Alanine aminotransferase, putative (Tc00.1047053506529.430), Trypanosoma cruzi

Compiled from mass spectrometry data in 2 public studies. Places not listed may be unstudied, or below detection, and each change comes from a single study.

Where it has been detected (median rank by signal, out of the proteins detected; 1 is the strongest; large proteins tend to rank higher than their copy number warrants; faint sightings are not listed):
- epimastigotes | rank 210 of 7500 (1 study)
- trypomastigotes | rank 170 of 3400 (1 study)
- cultured cells | rank 420 of 1900 (1 study)
- amastigotes | rank 830 of 4700 (1 study)

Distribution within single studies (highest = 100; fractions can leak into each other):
- trypomastigotes 100, epimastigotes 80, amastigotes 17

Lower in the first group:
- Trypanosoma cruzi CL Brener parasites; amastigote vs epimastigote stage: 4.9-fold (n=8)